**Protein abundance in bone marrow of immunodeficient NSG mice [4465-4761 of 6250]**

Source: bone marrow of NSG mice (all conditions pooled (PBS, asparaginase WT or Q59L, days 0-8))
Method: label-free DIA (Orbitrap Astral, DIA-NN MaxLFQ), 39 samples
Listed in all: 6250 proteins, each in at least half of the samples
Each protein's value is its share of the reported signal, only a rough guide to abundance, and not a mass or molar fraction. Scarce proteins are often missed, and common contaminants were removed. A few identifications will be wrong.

4465. Tubgcp4 (Gamma-tubulin complex component 4) [Q9D4F8]  22 ppm, detected in 37 of 39
4466. Vti1a (Vesicle transport through interaction with t-SNAREs homolog 1A) [O89116]  22 ppm, detected in 36 of 39
4467. Phax (Phosphorylated adapter RNA export protein) [Q9JJT9]  22 ppm
4468. Cd1d1 (Antigen-presenting glycoprotein CD1d1) [P11609]  22 ppm, detected in 34 of 39
4469. Prrc1 (Protein PRRC1) [Q3UPH1]  22 ppm, detected in 27 of 39
4470. Capn7 (Calpain-7) [Q9R1S8]  22 ppm
4471. Uqcc1 (Ubiquinol-cytochrome c reductase complex assembly factor 1) [Q9CWU6]  22 ppm, detected in 31 of 39
4472. Mvk (Mevalonate kinase) [Q9R008]  22 ppm, detected in 34 of 39
4473. Vps8 (Vacuolar protein sorting-associated protein 8 homolog) [Q0P5W1]  22 ppm
4474. Arhgap31 (Rho GTPase-activating protein 31) [A6X8Z5]  22 ppm, detected in 35 of 39
4475. Lrrc32 (Transforming growth factor beta activator LRRC32) [G3XA59]  22 ppm, detected in 24 of 39
4476. Ebna1bp2 (Probable rRNA-processing protein EBP2) [Q9D903]  22 ppm, detected in 32 of 39
4477. Dhx37 (DEAH (Asp-Glu-Ala-His) box polypeptide 37) [Q6NZL1]  22 ppm
4478. Coro2a (Coronin-2A) [Q8C0P5]  22 ppm, detected in 27 of 39
4479. Ahctf1 (Protein ELYS) [Q8CJF7]  22 ppm
4480. Abraxas1 (BRCA1-A complex subunit Abraxas 1) [Q8BPZ8]  22 ppm, detected in 33 of 39
4481. Rdh13 (Retinol dehydrogenase 13) [Q8CEE7]  21 ppm, detected in 34 of 39
4482. Immp2l (Mitochondrial inner membrane protease subunit 2) [Q8BPT6]  21 ppm, detected in 29 of 39
4483. Mios (GATOR2 complex protein MIOS) [Q8VE19]  21 ppm, detected in 38 of 39
4484. Txnip (Thioredoxin-interacting protein) [Q8BG60]  21 ppm
4485. Cnot2 (CCR4-NOT transcription complex subunit 2) [Q8C5L3]  21 ppm, detected in 32 of 39
4486. Necap1 (Adaptin ear-binding coat-associated protein 1) [Q9CR95]  21 ppm, detected in 25 of 39
4487. Cobll1 (Cordon-bleu protein-like 1) [Q3UMF0]  21 ppm, detected in 30 of 39
4488. Serpina7 (Thyroxine-binding globulin) [P61939]  21 ppm, detected in 38 of 39
4489. Vrk3 (Serine/threonine-protein kinase VRK3) [Q8K3G5]  21 ppm
4490. Cwc22 (Pre-mRNA-splicing factor CWC22 homolog) [Q8C5N3]  21 ppm
4491. Exosc4 (Exosome complex component RRP41) [Q921I9]  21 ppm
4492. Slc17a2 (Sodium-dependent phosphate transport protein 3) [Q5SZA1]  21 ppm, detected in 32 of 39
4493. Sh3pxd2b (SH3 and PX domain-containing protein 2B) [A2AAY5]  21 ppm
4494. Igfals (Insulin-like growth factor-binding protein complex acid labile subunit) [P70389]  21 ppm, detected in 33 of 39
4495. Atg2b (Autophagy-related protein 2 homolog B) [Q80XK6]  21 ppm
4496. Plvap (Plasmalemma vesicle-associated protein) [Q91VC4]  21 ppm, detected in 34 of 39
4497. Gse1 (Genetic suppressor element 1) [Q3U3C9]  21 ppm, detected in 38 of 39
4498. Fut11 (GDP-fucose protein O-fucosyltransferase 4) [Q8BHC9]  21 ppm
4499. Gas7 (Growth arrest-specific protein 7) [Q60780]  21 ppm, detected in 32 of 39
4500. Tamm41 (Phosphatidate cytidylyltransferase, mitochondrial) [Q3TUH1]  21 ppm, detected in 37 of 39
4501. Ube2g1 (Ubiquitin-conjugating enzyme E2 G1) [P62254]  21 ppm, detected in 38 of 39
4502. Ahcyl1 (S-adenosylhomocysteine hydrolase-like protein 1) [Q80SW1]  21 ppm, detected in 38 of 39
4503. App (Amyloid-beta precursor protein) [P12023]  21 ppm, detected in 37 of 39
4504. Dnmt3a (DNA (cytosine-5)-methyltransferase 3A) [O88508]  21 ppm
4505. Eps8 (Epidermal growth factor receptor kinase substrate 8) [Q08509]  21 ppm, detected in 33 of 39
4506. Mthfsl (5-formyltetrahydrofolate cyclo-ligase) [L7N466]  21 ppm, detected in 37 of 39
4507. Sepsecs (O-phosphoseryl-tRNA(Sec) selenium transferase) [Q6P6M7]  21 ppm, detected in 38 of 39
4508. Atrx (Transcriptional regulator ATRX) [Q61687]  21 ppm
4509. Kng2 (HMW kininogen-II) [Q6S9I3]  21 ppm
4510. Yrdc (Threonylcarbamoyl-AMP synthase) [Q3U5F4]  21 ppm, detected in 36 of 39
4511. Nusap1 (Nucleolar and spindle-associated protein 1) [Q9ERH4]  21 ppm, detected in 35 of 39
4512. Snx30 (Sorting nexin-30) [Q8CE50]  21 ppm
4513. Sdf2 (Stromal cell-derived factor 2) [Q9DCT5]  21 ppm, detected in 38 of 39
4514. Ctdsp1 (Carboxy-terminal domain RNA polymerase II polypeptide A small phosphatase 1) [P58466]  21 ppm, detected in 34 of 39
4515. Pacsin3 (Protein kinase C and casein kinase II substrate protein 3) [Q99JB8]  21 ppm, detected in 36 of 39
4516. Kdm2a (Lysine-specific demethylase 2A) [P59997]  21 ppm, detected in 38 of 39
4517. Sorbs3 (Vinexin) [Q9R1Z8]  21 ppm, detected in 32 of 39
4518. Shpk (Sedoheptulokinase) [Q9D5J6]  21 ppm, detected in 32 of 39
4519. Ints4 (Integrator complex subunit 4) [Q8CIM8]  21 ppm
4520. Slc44a2 (Choline transporter-like protein 2) [Q8BY89]  21 ppm, detected in 38 of 39
4521. Pigm (GPI alpha-1,4-mannosyltransferase I, catalytic subunit) [Q8C2R7]  21 ppm, detected in 32 of 39
4522. Larp4 (La-related protein 4) [Q8BWW4]  21 ppm, detected in 37 of 39
4523. Tmed1 (Transmembrane emp24 domain-containing protein 1) [Q3V009]  21 ppm
4524. Nckipsd (NCK-interacting protein with SH3 domain) [Q9ESJ4]  21 ppm, detected in 36 of 39
4525. Mmrn2 (Multimerin-2) [A6H6E2]  21 ppm, detected in 33 of 39
4526. Rab12 (Ras-related protein Rab-12) [P35283]  21 ppm, detected in 34 of 39
4527. Ndufaf1 (Complex I intermediate-associated protein 30, mitochondrial) [Q9CWX2]  21 ppm, detected in 33 of 39
4528. Coq5 (2-methoxy-6-polyprenyl-1,4-benzoquinol methylase, mitochondrial) [Q9CXI0]  21 ppm, detected in 36 of 39
4529. Cbll1 (E3 ubiquitin-protein ligase Hakai) [Q9JIY2]  21 ppm, detected in 37 of 39
4530. Ttc5 (Tetratricopeptide repeat protein 5) [Q99LG4]  21 ppm, detected in 38 of 39
4531. Mfap1a/Mfap1b (Microfibrillar-associated protein 1A) [C0HKD8]  21 ppm
4532. Mtif2 (Translation initiation factor IF-2, mitochondrial) [Q91YJ5]  21 ppm
4533. Pex5 (Peroxisomal targeting signal 1 receptor) [O09012]  21 ppm, detected in 38 of 39
4534. Mrpl14 (Large ribosomal subunit protein uL14m) [Q9D1I6]  21 ppm, detected in 38 of 39
4535. Kin (DNA/RNA-binding protein KIN17) [Q8K339]  21 ppm
4536. Fahd1 (Oxaloacetate tautomerase FAHD1, mitochondrial) [Q8R0F8]  21 ppm
4537. Kctd10 (BTB/POZ domain-containing adapter for CUL3-mediated RhoA degradation protein 3) [Q922M3]  21 ppm, detected in 34 of 39
4538. Pgap1 (GPI inositol-deacylase) [Q3UUQ7]  21 ppm
4539. Ccna2 (Cyclin-A2) [P51943]  21 ppm, detected in 36 of 39
4540. Pold3 (DNA polymerase delta subunit 3) [Q9EQ28]  21 ppm, detected in 36 of 39
4541. Arhgap5 (Rho GTPase-activating protein 5) [P97393]  21 ppm, detected in 35 of 39
4542. Rpf1 (Ribosome production factor 1) [Q7TND5]  21 ppm, detected in 31 of 39
4543. Clec4a (C-type lectin domain family 4 member A) [Q9QZ15]  21 ppm, detected in 38 of 39
4544. Shtn1 (Shootin-1) [Q8K2Q9]  21 ppm, detected in 37 of 39
4545. Uevld (Ubiquitin-conjugating enzyme E2 variant 3) [Q3U1V6]  21 ppm
4546. Lpl (Lipoprotein lipase) [P11152]  21 ppm, detected in 31 of 39
4547. Ankrd2 (Ankyrin repeat domain-containing protein 2) [Q9WV06]  21 ppm, detected in 27 of 39
4548. Sh2d4a (SH2 domain-containing protein 4A) [Q9D7V1]  21 ppm, detected in 32 of 39
4549. Micall2 (MICAL-like protein 2) [Q3TN34]  21 ppm, detected in 32 of 39
4550. Atg9a (Autophagy-related protein 9A) [Q68FE2]  21 ppm
4551. Dag1 (Dystroglycan 1) [Q62165]  21 ppm, detected in 38 of 39
4552. Hycc2 (Hyccin 2) [Q8C729]  21 ppm, detected in 33 of 39
4553. Ibtk (Inhibitor of Bruton tyrosine kinase) [Q6ZPR6]  21 ppm, detected in 38 of 39
4554. Adgrg3 (Adhesion G protein-coupled receptor G3) [Q8R0T6]  21 ppm, detected in 27 of 39
4555. Txnl4a (Thioredoxin-like protein 4A) [P83877]  21 ppm, detected in 36 of 39
4556. Ddrgk1 (DDRGK domain-containing protein 1) [Q80WW9]  21 ppm
4557. Dgkg (Diacylglycerol kinase gamma) [Q91WG7]  21 ppm, detected in 38 of 39
4558. Unc119 (Protein unc-119 homolog A) [Q9Z2R6]  21 ppm
4559. Kifap3 (Kinesin-associated protein 3) [P70188]  21 ppm, detected in 37 of 39
4560. Nme7 (Nucleoside diphosphate kinase homolog 7) [Q9QXL8]  21 ppm, detected in 25 of 39
4561. Dimt1 (Dimethyladenosine transferase) [Q9D0D4]  21 ppm
4562. Stap1 (Signal-transducing adaptor protein 1) [Q9JM90]  21 ppm
4563. Mrpl17 (Large ribosomal subunit protein bL17m) [Q9D8P4]  21 ppm, detected in 38 of 39
4564. Eif2ak1 (Eukaryotic translation initiation factor 2-alpha kinase 1) [Q9Z2R9]  21 ppm, detected in 23 of 39
4565. Fggy (FGGY carbohydrate kinase domain-containing protein) [A2AJL3]  21 ppm, detected in 37 of 39
4566. Aurka (Aurora kinase A) [P97477]  21 ppm, detected in 38 of 39
4567. Tgfbr3 (Transforming growth factor beta receptor type 3) [O88393]  21 ppm, detected in 34 of 39
4568. Ncor1 (Nuclear receptor corepressor 1) [Q60974]  21 ppm
4569. Hspb6 (Heat shock protein beta-6) [Q5EBG6]  21 ppm, detected in 34 of 39
4570. Sap130 (Histone deacetylase complex subunit SAP130) [Q8BIH0]  21 ppm, detected in 36 of 39
4571. Rbck1 (RanBP-type and C3HC4-type zinc finger-containing protein 1) [Q9WUB0]  21 ppm, detected in 38 of 39
4572. Pom121 (Nuclear envelope pore membrane protein POM 121) [Q8K3Z9]  21 ppm, detected in 35 of 39
4573. Man1c1 (alpha-1,2-Mannosidase) [Q6NXK9]  21 ppm, detected in 34 of 39
4574. Ndc80 (Kinetochore protein NDC80 homolog) [Q9D0F1]  21 ppm, detected in 38 of 39
4575. Ptar1 (Protein prenyltransferase alpha subunit repeat containing 1) [A0A494B9V8]  21 ppm, detected in 32 of 39
4576. Cyth3 (Cytohesin-3) [O08967]  21 ppm, detected in 32 of 39
4577. Sgf29 (SAGA-associated factor 29) [Q9DA08]  21 ppm
4578. Uaca (Uveal autoantigen with coiled-coil domains and ankyrin repeats) [Q8CGB3]  20 ppm, detected in 24 of 39
4579. Rasa4 (Ras GTPase-activating protein 4) [Q6PFQ7]  20 ppm
4580. Clk3 (Dual specificity protein kinase CLK3) [O35492]  20 ppm, detected in 34 of 39
4581. Map1b (Microtubule-associated protein 1B) [P14873]  20 ppm, detected in 30 of 39
4582. Exosc6 (Exosome complex component MTR3) [Q8BTW3]  20 ppm
4583. Pld1 (Phospholipase D1) [Q9Z280]  20 ppm
4584. Ccdc25 (Coiled-coil domain-containing protein 25) [Q78PG9]  20 ppm
4585. Ctdnep1 (CTD nuclear envelope phosphatase 1) [Q3TP92]  20 ppm, detected in 38 of 39
4586. Trim10 (Tripartite motif-containing protein 10) [Q9WUH5]  20 ppm, detected in 34 of 39
4587. Pik3ca (Phosphatidylinositol 4,5-bisphosphate 3-kinase catalytic subunit alpha isoform) [P42337]  20 ppm, detected in 35 of 39
4588. Plcg1 (1-phosphatidylinositol 4,5-bisphosphate phosphodiesterase gamma-1) [Q62077]  20 ppm, detected in 35 of 39
4589. AI182371 (Expressed sequence AI182371) [A2AS37]  20 ppm
4590. Ncoa2 (Nuclear receptor coactivator 2) [Q61026]  20 ppm, detected in 36 of 39
4591. Galnt7 (N-acetylgalactosaminyltransferase 7) [Q80VA0]  20 ppm, detected in 37 of 39
4592. Ssh3 (Protein phosphatase Slingshot homolog 3) [Q8K330]  20 ppm, detected in 28 of 39
4593. Tmem87a (Transmembrane protein 87A) [Q8BXN9]  20 ppm, detected in 33 of 39
4594. Tgs1 (Trimethylguanosine synthase) [Q923W1]  20 ppm, detected in 36 of 39
4595. Deptor (DEP domain-containing mTOR-interacting protein) [Q570Y9]  20 ppm
4596. Alkbh3 (Alpha-ketoglutarate-dependent dioxygenase alkB homolog 3) [Q8K1E6]  20 ppm, detected in 33 of 39
4597. Grb10 (Growth factor receptor-bound protein 10) [Q60760]  20 ppm, detected in 38 of 39
4598. Smtn (Smoothelin) [Q921U8]  20 ppm, detected in 33 of 39
4599. Prkg1 (cGMP-dependent protein kinase 1) [P0C605]  20 ppm
4600. Commd9 (COMM domain-containing protein 9) [Q8K2Q0]  20 ppm, detected in 37 of 39
4601. Qtrt1 (Queuine tRNA-ribosyltransferase catalytic subunit 1) [Q9JMA2]  20 ppm, detected in 37 of 39
4602. Abcc1 (Multidrug resistance-associated protein 1) [O35379]  20 ppm, detected in 38 of 39
4603. Ocrl (Inositol polyphosphate 5-phosphatase OCRL) [Q6NVF0]  20 ppm
4604. C4bpa (C4b-binding protein) [P08607]  20 ppm
4605. Mettl3 (N(6)-adenosine-methyltransferase catalytic subunit METTL3) [Q8C3P7]  20 ppm
4606. Cltb (Clathrin light chain B) [Q6IRU5]  20 ppm, detected in 24 of 39
4607. Olr1 (Oxidized low-density lipoprotein receptor 1) [Q9EQ09]  20 ppm, detected in 34 of 39
4608. Shank3 (SH3 and multiple ankyrin repeat domains protein 3) [Q4ACU6]  20 ppm, detected in 34 of 39
4609. Map4k4 (Mitogen-activated protein kinase kinase kinase kinase 4) [P97820]  20 ppm, detected in 36 of 39
4610. Zng1 (Zinc-regulated GTPase metalloprotein activator 1) [Q8VEH6]  20 ppm
4611. Traf3ip3 (TRAF3-interacting JNK-activating modulator) [Q8C0G2]  20 ppm, detected in 33 of 39
4612. Emilin2 (EMILIN-2) [Q8K482]  20 ppm
4613. Uhrf2 (E3 ubiquitin-protein ligase UHRF2) [Q7TMI3]  20 ppm, detected in 34 of 39
4614. Suz12 (Polycomb protein Suz12) [Q80U70]  20 ppm
4615. Senp3 (Sentrin-specific protease 3) [Q9EP97]  20 ppm, detected in 33 of 39
4616. Fndc3a (Fibronectin type-III domain-containing protein 3A) [Q8BX90]  20 ppm
4617. Itgav (Integrin alpha-V) [P43406]  20 ppm, detected in 38 of 39
4618. Vars2 (Valine--tRNA ligase, mitochondrial) [Q3U2A8]  20 ppm
4619. Pnpla6 (Patatin-like phospholipase domain-containing protein 6) [Q3TRM4]  20 ppm
4620. Otub2 (Ubiquitin thioesterase OTUB2) [Q9CQX0]  20 ppm, detected in 36 of 39
4621. Pwp2 (Periodic tryptophan protein 2 homolog) [Q8BU03]  20 ppm, detected in 37 of 39
4622. Hmmr (Hyaluronan mediated motility receptor) [Q00547]  20 ppm
4623. Ubp1 (Upstream-binding protein 1) [Q811S7]  20 ppm, detected in 35 of 39
4624. Tnrc6b (Trinucleotide repeat-containing gene 6B protein) [Q8BKI2]  20 ppm, detected in 38 of 39
4625. Rex1bd (Required for excision 1-B domain-containing protein) [Q9CYZ6]  20 ppm, detected in 33 of 39
4626. Parp4 (Protein mono-ADP-ribosyltransferase PARP4) [E9PYK3]  20 ppm, detected in 34 of 39
4627. Pycard (Apoptosis-associated speck-like protein containing a CARD) [Q9EPB4]  20 ppm, detected in 38 of 39
4628. Chek2 (Serine/threonine-protein kinase Chk2) [Q9Z265]  20 ppm, detected in 38 of 39
4629. Chek1 (Serine/threonine-protein kinase Chk1) [O35280]  20 ppm, detected in 36 of 39
4630. Chtf18 (Chromosome transmission fidelity protein 18 homolog) [Q8BIW9]  20 ppm, detected in 38 of 39
4631. Fbxw11 (F-box/WD repeat-containing protein 11) [Q5SRY7]  20 ppm, detected in 38 of 39
4632. Fam98a (Protein FAM98A) [Q3TJZ6]  20 ppm, detected in 37 of 39
4633. Stam (Signal transducing adapter molecule 1) [P70297]  20 ppm
4634. Lifr (Leukemia inhibitory factor receptor) [P42703]  20 ppm, detected in 37 of 39
4635. Nfkb2 (Nuclear factor NF-kappa-B p100 subunit) [Q9WTK5]  20 ppm
4636. Med27 (Mediator of RNA polymerase II transcription subunit 27) [Q9DB40]  20 ppm, detected in 38 of 39
4637. Tdrd3 (Tudor domain-containing protein 3) [Q91W18]  20 ppm
4638. Rogdi (Protein rogdi homolog) [Q3TDK6]  20 ppm, detected in 38 of 39
4639. Dtl (Denticleless protein homolog) [Q3TLR7]  20 ppm, detected in 34 of 39
4640. Fads1 (Acyl-CoA (8-3)-desaturase) [Q920L1]  20 ppm, detected in 33 of 39
4641. Mcl1 (Induced myeloid leukemia cell differentiation protein Mcl-1 homolog) [P97287]  20 ppm, detected in 36 of 39
4642. Cars2 (Probable cysteine--tRNA ligase, mitochondrial) [Q8BYM8]  20 ppm, detected in 38 of 39
4643. Strada (STE20-related kinase adapter protein alpha) [Q3UUJ4]  20 ppm, detected in 32 of 39
4644. Fcgbpl1 (Mucin-2) [E9PVG8]  20 ppm, detected in 31 of 39
4645. Abca3 (Phospholipid-transporting ATPase ABCA3) [Q8R420]  20 ppm, detected in 38 of 39
4646. Limk2 (LIM domain kinase 2) [O54785]  20 ppm, detected in 33 of 39
4647. Slc30a5 (Proton-coupled zinc antiporter SLC30A5) [Q8R4H9]  20 ppm, detected in 34 of 39
4648. Snx29 (Sorting nexin-29) [Q9D3S3]  20 ppm, detected in 34 of 39
4649. Spen (Msx2-interacting protein) [Q62504]  20 ppm, detected in 38 of 39
4650. Cog8 (Conserved oligomeric Golgi complex subunit 8) [Q9JJA2]  20 ppm, detected in 37 of 39
4651. Gga3 (ADP-ribosylation factor-binding protein GGA3) [Q8BMI3]  20 ppm, detected in 36 of 39
4652. Agap1 (Arf-GAP with GTPase, ANK repeat and PH domain-containing protein 1) [Q8BXK8]  20 ppm, detected in 35 of 39
4653. Smpd1 (Sphingomyelin phosphodiesterase) [Q04519]  20 ppm, detected in 33 of 39
4654. Dnajc17 (DnaJ homolog subfamily C member 17) [Q91WT4]  20 ppm
4655. Bhmt (Betaine--homocysteine S-methyltransferase 1) [O35490]  20 ppm, detected in 27 of 39
4656. Gpr50 (Melatonin-related receptor) [O88495]  20 ppm, detected in 32 of 39
4657. Fahd2a (Oxaloacetate tautomerase Fahd2a, mitochondrial) [Q3TC72]  20 ppm, detected in 38 of 39
4658. Rabgap1l (Rab GTPase-activating protein 1-like) [A6H6A9]  20 ppm
4659. Sumo3 (Small ubiquitin-related modifier 3) [Q9Z172]  20 ppm, detected in 20 of 39
4660. Casp2 (Caspase-2) [P29594]  20 ppm
4661. Sun1 (SUN domain-containing protein 1) [Q9D666]  20 ppm
4662. Mfge8 (Lactadherin) [P21956]  20 ppm, detected in 31 of 39
4663. Ubl4a (Ubiquitin-like protein 4A) [P21126]  20 ppm
4664. Recql5 (ATP-dependent DNA helicase Q5) [Q8VID5]  20 ppm, detected in 26 of 39
4665. Smyd3 (Histone-lysine N-methyltransferase SMYD3) [Q9CWR2]  20 ppm, detected in 28 of 39
4666. Dynlrb1 (Dynein light chain roadblock-type 1) [P62627]  20 ppm, detected in 38 of 39
4667. Ubash3a (Ubiquitin-associated and SH3 domain-containing protein A) [Q3V3E1]  20 ppm
4668. Edem3 (ER degradation-enhancing alpha-mannosidase-like protein 3) [Q2HXL6]  20 ppm, detected in 37 of 39
4669. Brd3 (Bromodomain-containing protein 3) [Q8K2F0]  20 ppm
4670. Thyn1 (Thymocyte nuclear protein 1) [Q91YJ3]  20 ppm
4671. Ldb1 (LIM domain-binding protein 1) [P70662]  20 ppm, detected in 32 of 39
4672. Dctpp1 (dCTP pyrophosphatase 1) [Q9QY93]  20 ppm
4673. Nemp1 (Nuclear envelope integral membrane protein 1) [Q6ZQE4]  20 ppm, detected in 33 of 39
4674. Nmd3 (60S ribosomal export protein NMD3) [Q99L48]  19 ppm, detected in 33 of 39
4675. Fam234a (Protein FAM234A) [Q8C0Z1]  19 ppm, detected in 31 of 39
4676. Ppp1r10 (Serine/threonine-protein phosphatase 1 regulatory subunit 10) [Q80W00]  19 ppm
4677. Dapp1 (Dual adapter for phosphotyrosine and 3-phosphotyrosine and 3-phosphoinositide) [Q9QXT1]  19 ppm
4678. Oxsm (3-oxoacyl-[acyl-carrier-protein] synthase, mitochondrial) [Q9D404]  19 ppm, detected in 37 of 39
4679. Letmd1 (LETM1 domain-containing protein 1) [Q924L1]  19 ppm, detected in 30 of 39
4680. Kpna1 (Importin subunit alpha-5) [Q60960]  19 ppm, detected in 36 of 39
4681. Arhgap26 (Rho GTPase-activating protein 26) [Q6ZQ82]  19 ppm, detected in 35 of 39
4682. Limch1 (LIM and calponin homology domains-containing protein 1) [Q3UH68]  19 ppm, detected in 34 of 39
4683. Rbm7 (RNA-binding protein 7) [Q9CQT2]  19 ppm, detected in 36 of 39
4684. Prkca (Protein kinase C alpha type) [P20444]  19 ppm, detected in 38 of 39
4685. Mrpl45 (Large ribosomal subunit protein mL45) [Q9D0Q7]  19 ppm
4686. Pde4d (3',5'-cyclic-AMP phosphodiesterase 4D) [Q01063]  19 ppm, detected in 33 of 39
4687. Rps19bp1 (Active regulator of SIRT1) [Q8C6B9]  19 ppm, detected in 30 of 39
4688. Nelfe (Negative elongation factor E) [P19426]  19 ppm, detected in 36 of 39
4689. Dynll2 (Dynein light chain 2, cytoplasmic) [Q9D0M5]  19 ppm, detected in 38 of 39
4690. B3galt6 (Beta-1,3-galactosyltransferase 6) [Q91Z92]  19 ppm
4691. Epm2aip1 (EPM2A-interacting protein 1) [Q8VEH5]  19 ppm
4692. Sos1 (Son of sevenless homolog 1) [Q62245]  19 ppm
4693. Zswim8 (Zinc finger SWIM domain-containing protein 8) [Q3UHH1]  19 ppm, detected in 37 of 39
4694. Dda1 (DET1- and DDB1-associated protein 1) [Q9D9Z5]  19 ppm, detected in 28 of 39
4695. Rpusd2 (Pseudouridylate synthase RPUSD2) [Q149F1]  19 ppm
4696. Samsn1 (SAM domain-containing protein SAMSN-1) [P57725]  19 ppm
4697. Ip6k1 (Inositol hexakisphosphate kinase 1) [Q6PD10]  19 ppm, detected in 35 of 39
4698. Ahnak2 (AHNAK nucleoprotein 2) [A0A7N9VR94]  19 ppm, detected in 25 of 39
4699. Strn3 (Striatin-3) [Q9ERG2]  19 ppm, detected in 38 of 39
4700. Nubpl (Iron-sulfur cluster transfer protein NUBPL) [Q9CWD8]  19 ppm, detected in 33 of 39
4701. Rab23 (Ras-related protein Rab-23) [P35288]  19 ppm, detected in 27 of 39
4702. Mrtfb (Myocardin-related transcription factor B) [P59759]  19 ppm, detected in 29 of 39
4703. Tigar (Fructose-2,6-bisphosphatase TIGAR) [Q8BZA9]  19 ppm, detected in 33 of 39
4704. Pald1 (Paladin) [P70261]  19 ppm, detected in 37 of 39
4705. Madd (MAP kinase-activating death domain protein) [Q80U28]  19 ppm
4706. Cln5 (Bis(monoacylglycero)phosphate synthase CLN5) [Q3UMW8]  19 ppm, detected in 34 of 39
4707. Bnip2 (BCL2/adenovirus E1B 19 kDa protein-interacting protein 2) [O54940]  19 ppm, detected in 38 of 39
4708. Nub1 (NEDD8 ultimate buster 1) [P54729]  19 ppm
4709. Ubtf (Nucleolar transcription factor 1) [P25976]  19 ppm, detected in 35 of 39
4710. Sec62 (Translocation protein SEC62) [Q8BU14]  19 ppm
4711. Abi3 (ABI gene family member 3) [Q8BYZ1]  19 ppm, detected in 34 of 39
4712. Supt3 (SPT3, SAGA and STAGA complex component) [Q8BVY4]  19 ppm, detected in 29 of 39
4713. Chid1 (Chitinase domain-containing protein 1) [Q922Q9]  19 ppm
4714. Tbc1d22a (TBC1 domain family member 22A) [Q8R5A6]  19 ppm
4715. Mpp7 (MAGUK p55 subfamily member 7) [Q8BVD5]  19 ppm, detected in 36 of 39
4716. Pck1 (Phosphoenolpyruvate carboxykinase, cytosolic [GTP]) [Q9Z2V4]  19 ppm, detected in 33 of 39
4717. Otud5 (OTU domain-containing protein 5) [Q3U2S4]  19 ppm, detected in 36 of 39
4718. Tarbp1 (tRNA (guanosine(18)-2'-O)-methyltransferase TARBP1) [E9Q368]  19 ppm, detected in 38 of 39
4719. Hdhd3 (Haloacid dehalogenase-like hydrolase domain-containing protein 3) [Q9CYW4]  19 ppm, detected in 29 of 39
4720. Hirip3 (HIRA-interacting protein 3) [Q8BLH7]  19 ppm, detected in 38 of 39
4721. Ints6 (Integrator complex subunit 6) [Q6PCM2]  19 ppm
4722. Zmiz2 (Zinc finger MIZ domain-containing protein 2) [Q8CIE2]  19 ppm, detected in 33 of 39
4723. Tyw5 (tRNA wybutosine-synthesizing protein 5) [A2RSX7]  19 ppm, detected in 31 of 39
4724. Wdfy2 (WD repeat and FYVE domain-containing protein 2) [Q8BUB4]  19 ppm
4725. Rcn1 (Reticulocalbin-1) [Q05186]  19 ppm, detected in 35 of 39
4726. S100a16 (Protein S100-A16) [Q9D708]  19 ppm, detected in 34 of 39
4727. Mrps26 (Small ribosomal subunit protein mS26) [Q80ZS3]  19 ppm, detected in 38 of 39
4728. Taok1 (Serine/threonine-protein kinase TAO1) [Q5F2E8]  19 ppm, detected in 38 of 39
4729. Coq6 (Ubiquinone biosynthesis monooxygenase COQ6, mitochondrial) [Q8R1S0]  19 ppm, detected in 36 of 39
4730. Wdr73 (Integrator complex assembly factor WDR73) [Q9CWR1]  19 ppm
4731. Map3k5 (Mitogen-activated protein kinase kinase kinase 5) [O35099]  19 ppm, detected in 38 of 39
4732. Aldh1a2 (Retinal dehydrogenase 2) [Q62148]  19 ppm, detected in 36 of 39
4733. Cd109 (CD109 antigen) [Q8R422]  19 ppm, detected in 30 of 39
4734. Afap1 (Actin filament-associated protein 1) [Q80YS6]  19 ppm, detected in 32 of 39
4735. Capn5 (Calpain-5) [O08688]  19 ppm, detected in 32 of 39
4736. Rit1 (GTP-binding protein Rit1) [P70426]  19 ppm, detected in 37 of 39
4737. Commd10 (COMM domain-containing protein 10) [Q8JZY2]  19 ppm
4738. Oasl2 (2'-5'-oligoadenylate synthase-like protein 2) [Q9Z2F2]  19 ppm, detected in 27 of 39
4739. Phip (PH-interacting protein) [Q8VDD9]  19 ppm
4740. Plxna4 (Plexin-A4) [Q80UG2]  19 ppm
4741. Nt5e (5'-nucleotidase) [Q61503]  19 ppm, detected in 31 of 39
4742. Dicer1 (Endoribonuclease Dicer) [Q8R418]  19 ppm
4743. Tor2a (Torsin-2A) [Q8R1J9]  19 ppm, detected in 38 of 39
4744. Pak4 (Serine/threonine-protein kinase PAK 4) [Q8BTW9]  19 ppm, detected in 38 of 39
4745. Slc25a31 (ADP/ATP translocase 4) [Q3V132]  19 ppm, detected in 23 of 39
4746. Mrpl23 (Large ribosomal subunit protein uL23m) [O35972]  19 ppm
4747. Pctp (Phosphatidylcholine transfer protein) [P53808]  19 ppm, detected in 31 of 39
4748. Snap47 (Synaptosomal-associated protein 47) [Q8R570]  19 ppm, detected in 36 of 39
4749. Atg4b (Cysteine protease ATG4B) [Q8BGE6]  19 ppm, detected in 38 of 39
4750. Vma12 (Vacuolar ATPase assembly protein VMA12) [Q5SYH2]  19 ppm, detected in 29 of 39
4751. Sdsl (Serine dehydratase-like) [Q8R238]  19 ppm, detected in 37 of 39
4752. Glrx5 (Glutaredoxin-related protein 5, mitochondrial) [Q80Y14]  19 ppm, detected in 33 of 39
4753. Enpp1 (Ectonucleotide pyrophosphatase/phosphodiesterase family member 1) [P06802]  19 ppm, detected in 35 of 39
4754. Gpx7 (Glutathione peroxidase 7) [Q99LJ6]  19 ppm, detected in 31 of 39
4755. Abhd4 ((Lyso)-N-acylphosphatidylethanolamine lipase) [Q8VD66]  19 ppm, detected in 38 of 39
4756. Fcho1 (F-BAR domain only protein 1) [Q8K285]  19 ppm, detected in 33 of 39
4757. Ksr1 (Kinase suppressor of Ras 1) [Q61097]  19 ppm, detected in 28 of 39
4758. Mon1a (Vacuolar fusion protein MON1 homolog A) [Q6PDG8]  19 ppm
4759. Dmxl2 (DmX-like protein 2) [Q8BPN8]  19 ppm, detected in 38 of 39
4760. Med14 (Mediator of RNA polymerase II transcription subunit 14) [A2ABV5]  19 ppm
4761. Ppp6r2 (Serine/threonine-protein phosphatase 6 regulatory subunit 2) [Q8R3Q2]  19 ppm, detected in 33 of 39